Homo sapiens TRMT10B – tRNA methyltransferase 10 homolog B [Q6PF06]

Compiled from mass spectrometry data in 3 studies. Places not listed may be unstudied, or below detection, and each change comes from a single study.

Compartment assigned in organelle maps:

• cytosol; NCI-H1975 cells

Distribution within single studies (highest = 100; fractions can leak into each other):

• BT-549 cells 100, HCC70 cells 84, HCC1937 cells 76, LCC2 cells 57, down to SK-BR-3 cells 41
• HCC38 cells 100, HCC1143 cells 90, CAL-51 cells 60, MDA-MB-157 cells 58, down to HCC1419 cells 40

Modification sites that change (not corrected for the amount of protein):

• S105 phosphorylation (Q6PF06): 30 min anti-IgM stimulation vs unstimulated, both with DMSO solvent [human BL-2 Burkitt lymphoma cells]: 1.5-fold higher (n=2)